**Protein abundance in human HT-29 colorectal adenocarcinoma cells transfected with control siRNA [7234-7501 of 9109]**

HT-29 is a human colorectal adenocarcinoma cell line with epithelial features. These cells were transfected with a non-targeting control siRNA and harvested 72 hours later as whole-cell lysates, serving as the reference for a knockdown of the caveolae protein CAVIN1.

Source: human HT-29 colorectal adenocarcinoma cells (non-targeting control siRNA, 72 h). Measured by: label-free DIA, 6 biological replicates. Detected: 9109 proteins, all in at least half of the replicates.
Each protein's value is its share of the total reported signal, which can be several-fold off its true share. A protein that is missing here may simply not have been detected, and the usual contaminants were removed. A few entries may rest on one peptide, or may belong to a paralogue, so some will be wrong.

PRR5L [Q6MZQ0]: 7.1 ppm; CROCC [Q5TZA2]: 7.1 ppm; TMPPE [Q6ZT21]: 7.1 ppm; ZC3H8 [Q8N5P1]: 7.1 ppm; PDLIM2 [Q96JY6]: 7.1 ppm; NDFIP1 [Q9BT67]: 7.1 ppm; ATG12 [O94817]: 7.1 ppm; MARVELD1 [Q9BSK0]: 7.1 ppm; PRR36 [Q9H6K5]: 7.1 ppm; ZNF417 [Q8TAU3]: 7.1 ppm; GSTO2 [Q9H4Y5]: 7.1 ppm; PAG1 [Q9NWQ8]: 7.1 ppm; TTL [Q8NG68]: 7.1 ppm; MKNK1 [Q9BUB5]: 7.1 ppm; MINDY1 [Q8N5J2]: 7.1 ppm; MED26 [O95402]: 7.1 ppm.
TCEAL6/TCEAL3 [Q6IPX3]: 7.1 ppm; CTNNAL1 [Q9UBT7]: 7.1 ppm; PEX13 [Q92968]: 7.1 ppm; CSNK1G2 [P78368]: 7.1 ppm; PNPLA4 [P41247]: 7.1 ppm; SUV39H2 [Q9H5I1]: 7.1 ppm; SHROOM3 [Q8TF72]: 7.1 ppm; KANK2 [Q63ZY3]: 7.1 ppm; TNFRSF10A [O00220]: 7.1 ppm; GFOD1 [Q9NXC2]: 7.1 ppm; ULK1 [O75385]: 7.1 ppm; ATG4A [Q8WYN0]: 7 ppm; MARVELD2 [Q8N4S9]: 7 ppm; AKAP11 [Q9UKA4]: 7 ppm; PTOV1 [Q86YD1]: 7 ppm; FGFR3 [P22607]: 7 ppm.
PCNT [O95613]: 7 ppm; TUFT1 [Q9NNX1]: 7 ppm; IFT20 [Q8IY31]: 7 ppm; BNIP3L [O60238]: 7 ppm; EXT1 [Q16394]: 7 ppm; CDK19 [Q9BWU1]: 7 ppm; JMY [Q8N9B5]: 7 ppm; SGTB [Q96EQ0]: 7 ppm; DIS3L [Q8TF46]: 7 ppm; PLD2 [O14939]: 7 ppm; POMGNT2 [Q8NAT1]: 7 ppm; PLEKHM2 [Q8IWE5]: 7 ppm; ENKD1 [Q9H0I2]: 6.9 ppm; ZCCHC4 [Q9H5U6]: 6.9 ppm; PCSK6 [P29122]: 6.9 ppm; ALG14 [Q96F25]: 6.9 ppm.
SH3RF1 [Q7Z6J0]: 6.9 ppm; NFATC3 [Q12968]: 6.9 ppm; TCEAL1 [Q15170]: 6.9 ppm; NBDY [A0A0U1RRE5]: 6.9 ppm; NMRK1 [Q9NWW6]: 6.9 ppm; FBXO5 [Q9UKT4]: 6.9 ppm; CYTH1 [Q15438]: 6.9 ppm; TAF1C [Q15572]: 6.9 ppm; ODC1 [P11926]: 6.9 ppm; DNAJC12 [Q9UKB3]: 6.9 ppm; SLC49A4 [Q96SL1]: 6.9 ppm; HERC5 [Q9UII4]: 6.9 ppm; OIP5 [O43482]: 6.9 ppm; WDCP [Q9H6R7]: 6.9 ppm; KLHDC7A [Q5VTJ3]: 6.9 ppm; ZFYVE1 [Q9HBF4]: 6.9 ppm, found in 5 of 6.
PIGN [O95427]: 6.9 ppm; PHF1 [O43189]: 6.9 ppm; PASK [Q96RG2]: 6.9 ppm; NDUFC1 [O43677]: 6.9 ppm; TATDN3 [Q17R31]: 6.9 ppm; DNAJB2 [P25686]: 6.8 ppm; DMWD [Q09019]: 6.8 ppm; PHYH [O14832]: 6.8 ppm; LIPH [Q8WWY8]: 6.8 ppm; CDK18 [Q07002]: 6.8 ppm; NOSTRIN [Q8IVI9]: 6.8 ppm; HHLA2 [Q9UM44]: 6.8 ppm; CCNL2 [Q96S94]: 6.8 ppm; PAIP2B [Q9ULR5]: 6.8 ppm; KLHDC2 [Q9Y2U9]: 6.8 ppm; KANSL3 [Q9P2N6]: 6.8 ppm.
MALSU1 [Q96EH3]: 6.8 ppm; HINT3 [Q9NQE9]: 6.8 ppm; SPOP [O43791]: 6.8 ppm; IDUA [P35475]: 6.8 ppm; SS18L1 [O75177]: 6.8 ppm; SCRN2 [Q96FV2]: 6.7 ppm; TCTN3 [Q6NUS6]: 6.7 ppm; DCAF15 [Q66K64]: 6.7 ppm; IMPACT [Q9P2X3]: 6.7 ppm; ZDHHC21 [Q8IVQ6]: 6.7 ppm; KAT6B [Q8WYB5]: 6.7 ppm; LPIN3 [Q9BQK8]: 6.7 ppm; SMAD5 [Q99717]: 6.7 ppm; TMEM256 [Q8N2U0]: 6.7 ppm; GPBP1 [Q86WP2]: 6.7 ppm; DTWD1 [Q8N5C7]: 6.7 ppm.
FERMT3 [Q86UX7]: 6.7 ppm; NEK4 [P51957]: 6.7 ppm; CFAP36 [Q96G28]: 6.7 ppm; ENTR1 [Q96C92]: 6.7 ppm; KLHL25 [Q9H0H3]: 6.7 ppm; GLRX2 [Q9NS18]: 6.7 ppm; OXLD1 [Q5BKU9]: 6.7 ppm; LTBR [P36941]: 6.7 ppm; EIF4EBP2 [Q13542]: 6.7 ppm; NAALADL2 [Q58DX5]: 6.7 ppm; BCL9 [O00512]: 6.7 ppm; IQCB1 [Q15051]: 6.6 ppm; CEP78 [Q5JTW2]: 6.6 ppm; TPCN2 [Q8NHX9]: 6.6 ppm; SHCBP1 [Q8NEM2]: 6.6 ppm; ACP3 [P15309]: 6.6 ppm.
KLHL7 [Q8IXQ5]: 6.6 ppm; TSC22D2 [O75157]: 6.6 ppm; CYP4F12 [Q9HCS2]: 6.6 ppm; KIF18B [Q86Y91]: 6.6 ppm; PRKAG2 [Q9UGJ0]: 6.6 ppm; CTNNBIP1 [Q9NSA3]: 6.6 ppm; ADM [P35318]: 6.6 ppm, found in 4 of 6; LARP1B [Q659C4]: 6.6 ppm; KLF16 [Q9BXK1]: 6.6 ppm; PHF12 [Q96QT6]: 6.6 ppm; ARL5A [Q9Y689]: 6.6 ppm; NSMAF [Q92636]: 6.6 ppm; ABHD17A [Q96GS6]: 6.6 ppm; PITPNM1 [O00562]: 6.6 ppm; SATB1 [Q01826]: 6.6 ppm; FUT11 [Q495W5]: 6.6 ppm.
VGLL4 [Q14135]: 6.6 ppm; ZCCHC14 [Q8WYQ9]: 6.6 ppm; AP5M1 [Q9H0R1]: 6.6 ppm; ABL2 [P42684]: 6.5 ppm; UNK [Q9C0B0]: 6.5 ppm; C15orf39 [Q6ZRI6]: 6.5 ppm; DENND2B [P78524]: 6.5 ppm; RMI2 [Q96E14]: 6.5 ppm; SERPINE2 [P07093]: 6.5 ppm; IRF2BPL [Q9H1B7]: 6.5 ppm; ORC1 [Q13415]: 6.5 ppm; IL6ST [P40189]: 6.5 ppm; SNAP47 [Q5SQN1]: 6.5 ppm; POC5 [Q8NA72]: 6.5 ppm; PPP1R21 [Q6ZMI0]: 6.5 ppm; SLC29A2 [Q14542]: 6.5 ppm.
FAM76B [Q5HYJ3]: 6.5 ppm; MSANTD2 [Q6P1R3]: 6.5 ppm; MEX3A [A1L020]: 6.5 ppm; TMEM129 [A0AVI4]: 6.5 ppm; RAB7B [Q96AH8]: 6.5 ppm; MTSS2 [Q765P7]: 6.5 ppm; POTEF [A5A3E0]: 6.5 ppm; SIK3 [Q9Y2K2]: 6.5 ppm; ZNF552 [Q9H707]: 6.5 ppm; RBM18 [Q96H35]: 6.4 ppm; EAF1 [Q96JC9]: 6.4 ppm; ABHD17B [Q5VST6]: 6.4 ppm; NUS1 [Q96E22]: 6.4 ppm; CENPN [Q96H22]: 6.4 ppm; CCDC88C [Q9P219]: 6.4 ppm; ATRN [O75882]: 6.4 ppm.
PTCD2 [Q8WV60]: 6.4 ppm; DDHD1 [Q8NEL9]: 6.4 ppm; YIPF2 [Q9BWQ6]: 6.4 ppm; DTX2 [Q86UW9]: 6.4 ppm; ST7 [Q9NRC1]: 6.4 ppm; BIRC5 [O15392]: 6.4 ppm; PACSIN3 [Q9UKS6]: 6.4 ppm; METTL18 [O95568]: 6.4 ppm; GPN2 [Q9H9Y4]: 6.4 ppm; YPEL5 [P62699]: 6.4 ppm; ANGEL2 [Q5VTE6]: 6.4 ppm; HSPBAP1 [Q96EW2]: 6.4 ppm; CCDC71L [Q8N9Z2]: 6.4 ppm; FAM118A [Q9NWS6]: 6.4 ppm; ANAPC10 [Q9UM13]: 6.4 ppm; STK32C [Q86UX6]: 6.4 ppm.
ANKRD11 [Q6UB99]: 6.4 ppm; TRMT2B [Q96GJ1]: 6.4 ppm; DALRD3 [Q5D0E6]: 6.4 ppm; PBX1 [P40424]: 6.4 ppm; PARD6A [Q9NPB6]: 6.4 ppm; ZC3H12C [Q9C0D7]: 6.4 ppm; ZNF865 [P0CJ78]: 6.3 ppm; NSUN6 [Q8TEA1]: 6.3 ppm; APOL1 [O14791]: 6.3 ppm; EIF2AK3 [Q9NZJ5]: 6.3 ppm; KANSL1 [Q7Z3B3]: 6.3 ppm; PLEKHA2 [Q9HB19]: 6.3 ppm; DUSP16 [Q9BY84]: 6.3 ppm; ICE1 [Q9Y2F5]: 6.3 ppm; TMEM237 [Q96Q45]: 6.3 ppm; L3MBTL2 [Q969R5]: 6.3 ppm.
ERCC4 [Q92889]: 6.3 ppm; TMEM184C [Q9NVA4]: 6.3 ppm, found in 5 of 6; PKIB [Q9C010]: 6.3 ppm; YAE1 [Q9NRH1]: 6.3 ppm; KBTBD7 [Q8WVZ9]: 6.3 ppm; NCKAP5L [Q9HCH0]: 6.3 ppm; TULP3 [O75386]: 6.3 ppm; NCS1 [P62166]: 6.3 ppm; ASB7 [Q9H672]: 6.3 ppm; SRCIN1 [Q9C0H9]: 6.3 ppm; AMD1 [P17707]: 6.2 ppm; MAP3K11 [Q16584]: 6.2 ppm; TSC22D3 [Q99576]: 6.2 ppm; TNFAIP1 [Q13829]: 6.2 ppm; UBASH3A [P57075]: 6.2 ppm, found in 4 of 6; ZFX [P17010]: 6.2 ppm.
FZD2 [Q14332]: 6.2 ppm; ZNF746 [Q6NUN9]: 6.2 ppm; FILIP1 [Q7Z7B0]: 6.2 ppm; PPP1R35 [Q8TAP8]: 6.2 ppm; NACC2 [Q96BF6]: 6.2 ppm; RNPEPL1 [Q9HAU8]: 6.2 ppm; BTBD8 [Q5XKL5]: 6.2 ppm; FGFRL1 [Q8N441]: 6.2 ppm; KCTD3 [Q9Y597]: 6.2 ppm; RNF138 [Q8WVD3]: 6.2 ppm; CHSY1 [Q86X52]: 6.2 ppm; CENPL [Q8N0S6]: 6.2 ppm; PGAP2 [Q9UHJ9]: 6.2 ppm; GTSE1 [Q9NYZ3]: 6.2 ppm; FBXW5 [Q969U6]: 6.2 ppm; ARHGAP11A [Q6P4F7]: 6.2 ppm.
DNAJC14 [Q6Y2X3]: 6.1 ppm; TBPL1 [P62380]: 6.1 ppm; RXYLT1 [Q9Y2B1]: 6.1 ppm; CXXC1 [Q9P0U4]: 6.1 ppm; FNIP1 [Q8TF40]: 6.1 ppm; EMC9 [Q9Y3B6]: 6.1 ppm; MAML2 [Q8IZL2]: 6.1 ppm; TRIM39 [Q9HCM9]: 6.1 ppm; RBM23 [Q86U06]: 6.1 ppm; C2orf72 [A6NCS6]: 6.1 ppm; HIGD2A [Q9BW72]: 6.1 ppm; SERPINE1 [P05121]: 6.1 ppm; HSCB [Q8IWL3]: 6.1 ppm; TTC33 [Q6PID6]: 6.1 ppm; SRSF8 [Q9BRL6]: 6.1 ppm; COA1 [Q9GZY4]: 6.1 ppm.
ASNSD1 [Q9NWL6]: 6.1 ppm; MRNIP [Q6NTE8]: 6.1 ppm; IDNK [Q5T6J7]: 6.1 ppm; CCPG1 [Q9ULG6]: 6.1 ppm; UBE2E1 [P51965]: 6.1 ppm; UBTD2 [Q8WUN7]: 6.1 ppm; ANKRD49 [Q8WVL7]: 6.1 ppm; ZNF362 [Q5T0B9]: 6 ppm; OSBPL7 [Q9BZF2]: 6 ppm; WDR47 [O94967]: 6 ppm; SYTL2 [Q9HCH5]: 6 ppm; RP1 [P56715]: 6 ppm; EFNA1 [P20827]: 6 ppm; HENMT1 [Q5T8I9]: 6 ppm; MBD1 [Q9UIS9]: 6 ppm; TRIM41 [Q8WV44]: 6 ppm.
JADE1 [Q6IE81]: 6 ppm; HECA [Q9UBI9]: 6 ppm; AJUBA [Q96IF1]: 6 ppm; C11orf52 [Q96A22]: 6 ppm; DGKA [P23743]: 6 ppm; HOXB6 [P17509]: 6 ppm; RAPGEF1 [Q13905]: 6 ppm; SLC39A8 [Q9C0K1]: 6 ppm; SLC25A51 [Q9H1U9]: 6 ppm; LZTR1 [Q8N653]: 6 ppm; ZNF587 [Q96SQ5]: 6 ppm; DCLRE1C [Q96SD1]: 6 ppm.